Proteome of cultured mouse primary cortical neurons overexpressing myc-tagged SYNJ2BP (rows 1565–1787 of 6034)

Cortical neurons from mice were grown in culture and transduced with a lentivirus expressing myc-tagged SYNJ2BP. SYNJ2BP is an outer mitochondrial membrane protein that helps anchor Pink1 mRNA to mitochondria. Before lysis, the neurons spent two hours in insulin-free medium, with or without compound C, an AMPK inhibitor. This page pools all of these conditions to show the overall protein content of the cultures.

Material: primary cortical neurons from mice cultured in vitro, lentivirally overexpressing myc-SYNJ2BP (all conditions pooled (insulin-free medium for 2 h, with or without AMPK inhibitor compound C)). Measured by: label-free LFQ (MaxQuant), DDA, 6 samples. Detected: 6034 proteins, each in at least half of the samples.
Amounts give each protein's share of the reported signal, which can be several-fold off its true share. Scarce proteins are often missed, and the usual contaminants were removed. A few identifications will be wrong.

| gene | share (%) | seen in |
| --- | --- | --- |
| Nmral1 | 0.012 | 6/6 |
| Cdv3 | 0.012 | 6/6 |
| Prps1 | 0.012 | 6/6 |
| Synj1 | 0.012 | 6/6 |
| Upf1 | 0.012 | 6/6 |
| Derl1 | 0.012 | 6/6 |
| Mrpl19 | 0.012 | 6/6 |
| G6pdx | 0.012 | 6/6 |
| Ncln | 0.012 | 6/6 |
| Fyn | 0.012 | 6/6 |
| Wdr37 | 0.012 | 6/6 |
| Robo1 | 0.012 | 6/6 |
| U2surp | 0.012 | 6/6 |
| Tpp2 | 0.012 | 6/6 |
| Pdxp | 0.012 | 6/6 |
| Cad | 0.012 | 6/6 |
| Pdcd6 | 0.012 | 6/6 |
| Hibadh | 0.012 | 6/6 |
| Abhd12 | 0.012 | 6/6 |
| Elp2 | 0.012 | 6/6 |
| Mydgf | 0.012 | 6/6 |
| Rcn1 | 0.012 | 6/6 |
| Mecr | 0.012 | 6/6 |
| Ppp1r10 | 0.012 | 6/6 |
| Igsf3 | 0.012 | 6/6 |
| Eif3h | 0.012 | 6/6 |
| Atp1b3 | 0.012 | 6/6 |
| Gatad2b | 0.012 | 6/6 |
| Srgap3 | 0.012 | 6/6 |
| Plxna1 | 0.012 | 6/6 |
| Plaa | 0.012 | 6/6 |
| Stub1 | 0.012 | 6/6 |
| Ptges2 | 0.012 | 6/6 |
| Gpc1 | 0.012 | 6/6 |
| Nedd4l | 0.012 | 6/6 |
| Smc3 | 0.012 | 6/6 |
| Mapk8 | 0.012 | 6/6 |
| Dnmt3a | 0.012 | 6/6 |
| Timm23 | 0.012 | 6/6 |
| Mia3 | 0.012 | 6/6 |
| Tbc1d24 | 0.012 | 6/6 |
| Auh | 0.012 | 6/6 |
| Gng5 | 0.012 | 6/6 |
| Pick1 | 0.012 | 6/6 |
| Emc2 | 0.012 | 6/6 |
| Gmps | 0.012 | 6/6 |
| Znf207 | 0.012 | 6/6 |
| Ddx51 | 0.012 | 6/6 |
| Mpdu1 | 0.012 | 6/6 |
| Aldoc | 0.012 | 6/6 |
| Prpf40a | 0.012 | 6/6 |
| Ppa2 | 0.012 | 6/6 |
| Adnp | 0.012 | 6/6 |
| Adgrb3 | 0.012 | 6/6 |
| Ddb1 | 0.012 | 6/6 |
| Terf2ip | 0.012 | 6/6 |
| Atp1a4 | 0.012 | 4/6 |
| Wbp2 | 0.012 | 6/6 |
| Numa1 | 0.012 | 6/6 |
| Nup43 | 0.012 | 6/6 |
| Nudt2 | 0.012 | 6/6 |
| Mvd | 0.011 | 6/6 |
| Dkc1 | 0.011 | 6/6 |
| Phf5a | 0.011 | 6/6 |
| Apmap | 0.011 | 6/6 |
| Ppig | 0.011 | 6/6 |
| Tial1 | 0.011 | 6/6 |
| Lamtor3 | 0.011 | 6/6 |
| Usp9x | 0.011 | 6/6 |
| Nrcam | 0.011 | 6/6 |
| Nup93 | 0.011 | 6/6 |
| Rmdn1 | 0.011 | 6/6 |
| Mapk3 | 0.011 | 6/6 |
| Atp2b3 | 0.011 | 6/6 |
| Cpne4 | 0.011 | 6/6 |
| Ap1m1 | 0.011 | 6/6 |
| Sfxn5 | 0.011 | 6/6 |
| Dst | 0.011 | 6/6 |
| Hars2 | 0.011 | 6/6 |
| Ppil1 | 0.011 | 6/6 |
| Rptor | 0.011 | 6/6 |
| Lmna | 0.011 | 6/6 |
| Lrrc47 | 0.011 | 6/6 |
| Apc | 0.011 | 6/6 |
| Sec31a | 0.011 | 6/6 |
| Ggt7 | 0.011 | 6/6 |
| Tpm4 | 0.011 | 6/6 |
| Atl2 | 0.011 | 6/6 |
| Cbx1 | 0.011 | 6/6 |
| Fam162a | 0.011 | 6/6 |
| Pam16 | 0.011 | 6/6 |
| Dyrk1a | 0.011 | 6/6 |
| Acbd3 | 0.011 | 6/6 |
| Tmem9 | 0.011 | 6/6 |
| Smarcb1 | 0.011 | 6/6 |
| Prkar1a | 0.011 | 6/6 |
| Ralgps1 | 0.011 | 6/6 |
| Cdc5l | 0.011 | 6/6 |
| Mcu | 0.011 | 6/6 |
| Ulk1 | 0.011 | 6/6 |
| Armc6 | 0.011 | 6/6 |
| Prr36 | 0.011 | 6/6 |
| Ubtd2 | 0.011 | 6/6 |
| Scfd1 | 0.011 | 6/6 |
| Ankfy1 | 0.011 | 6/6 |
| Mtnd4 | 0.011 | 6/6 |
| Cul2 | 0.011 | 6/6 |
| Csnk1e | 0.011 | 6/6 |
| Ubxn4 | 0.011 | 6/6 |
| Mrps23 | 0.011 | 6/6 |
| Nans | 0.011 | 6/6 |
| Cnbp | 0.011 | 6/6 |
| Wdr7 | 0.011 | 6/6 |
| Spen | 0.011 | 6/6 |
| Tmem30a | 0.011 | 6/6 |
| Acaca | 0.011 | 6/6 |
| Slc39a10 | 0.011 | 6/6 |
| Nup155 | 0.011 | 6/6 |
| Sms | 0.011 | 6/6 |
| Bcas2 | 0.011 | 6/6 |
| Stmn3 | 0.011 | 6/6 |
| Ube2d1 | 0.011 | 6/6 |
| Yme1l1 | 0.011 | 6/6 |
| Lap3 | 0.011 | 6/6 |
| Rpa1 | 0.011 | 6/6 |
| Tsg101 | 0.011 | 6/6 |
| Phpt1 | 0.011 | 6/6 |
| Heatr5b | 0.011 | 6/6 |
| Ppp1r14b | 0.011 | 6/6 |
| Ubap2l | 0.011 | 6/6 |
| Rabgap1 | 0.011 | 6/6 |
| Smpd3 | 0.011 | 6/6 |
| Myo18a | 0.011 | 6/6 |
| Ubxn1 | 0.011 | 6/6 |
| Lrrc4b | 0.011 | 6/6 |
| Psme1 | 0.011 | 6/6 |
| Mrps5 | 0.011 | 6/6 |
| Adrm1 | 0.011 | 6/6 |
| Acads | 0.011 | 6/6 |
| Ube2k | 0.011 | 6/6 |
| Dgke | 0.011 | 6/6 |
| Prkra | 0.011 | 6/6 |
| RO60 | 0.011 | 6/6 |
| Prpf6 | 0.011 | 6/6 |
| Timm8a1 | 0.011 | 6/6 |
| Pcdhgc3 | 0.011 | 6/6 |
| Ints7 | 0.011 | 6/6 |
| Eny2 | 0.011 | 6/6 |
| Bcat1 | 0.011 | 6/6 |
| Denr | 0.011 | 6/6 |
| Slc32a1 | 0.011 | 6/6 |
| Paip1 | 0.011 | 6/6 |
| Acot13 | 0.011 | 6/6 |
| Elovl5 | 0.011 | 6/6 |
| Sf1 | 0.011 | 6/6 |
| Hip1 | 0.011 | 6/6 |
| Eef1e1 | 0.011 | 6/6 |
| Acp2 | 0.011 | 6/6 |
| Carhsp1 | 0.011 | 6/6 |
| Pdxdc1 | 0.011 | 6/6 |
| Rundc3a | 0.011 | 6/6 |
| Farsb | 0.011 | 6/6 |
| Pfkl | 0.011 | 6/6 |
| Lama1 | 0.011 | 6/6 |
| Cope | 0.011 | 6/6 |
| Pmpca | 0.011 | 6/6 |
| Pccb | 0.011 | 6/6 |
| Homer3 | 0.011 | 6/6 |
| Dop1b | 0.011 | 6/6 |
| Smarce1 | 0.011 | 6/6 |
| Epn1 | 0.011 | 6/6 |
| Adsl | 0.011 | 6/6 |
| Mrpl22 | 0.011 | 6/6 |
| Pik3r1 | 0.011 | 6/6 |
| Vkorc1l1 | 0.011 | 6/6 |
| Sdf2 | 0.011 | 6/6 |
| Rabgef1 | 0.011 | 6/6 |
| Egfr | 0.011 | 6/6 |
| Slc25a20 | 0.011 | 6/6 |
| Trappc3 | 0.011 | 6/6 |
| Plxna2 | 0.011 | 6/6 |
| Necap1 | 0.011 | 6/6 |
| Bag6 | 0.011 | 6/6 |
| Rab23 | 0.011 | 6/6 |
| Tacc2 | 0.011 | 6/6 |
| Zfr | 0.01 | 6/6 |
| Ppme1 | 0.01 | 6/6 |
| Nudt11/Nudt10 | 0.01 | 6/6 |
| Nnt | 0.01 | 6/6 |
| Twf1 | 0.01 | 6/6 |
| Impa1 | 0.01 | 6/6 |
| Fsd1 | 0.01 | 6/6 |
| Atp9a | 0.01 | 6/6 |
| Nucks1 | 0.01 | 6/6 |
| Edc4 | 0.01 | 6/6 |
| Ebp | 0.01 | 6/6 |
| Pak3 | 0.01 | 6/6 |
| Akap5 | 0.01 | 6/6 |
| Specc1l | 0.01 | 6/6 |
| Hadh | 0.01 | 6/6 |
| Coq9 | 0.01 | 6/6 |
| Ppt1 | 0.01 | 6/6 |
| Poldip2 | 0.01 | 6/6 |
| Xpnpep1 | 0.01 | 6/6 |
| Strn4 | 0.01 | 6/6 |
| Pals2 | 0.01 | 6/6 |
| Eps15l1 | 0.01 | 6/6 |
| Cstf2 | 0.01 | 6/6 |
| Lnpk | 0.01 | 6/6 |
| Gnb5 | 0.01 | 6/6 |
| Spast | 0.01 | 6/6 |
| Irgq | 0.01 | 6/6 |
| Mtfr1l | 0.01 | 6/6 |
| Nfix | 0.01 | 6/6 |
| Ly6h | 0.01 | 6/6 |
| Coa7 | 0.01 | 6/6 |
| Lrrc40 | 0.01 | 6/6 |
| Trp53i11 | 0.01 | 6/6 |
| Mest | 0.01 | 6/6 |
| Ist1 | 0.01 | 6/6 |
| Higd2a | 0.01 | 6/6 |
| Atrx | 0.01 | 6/6 |
| Snw1 | 0.01 | 6/6 |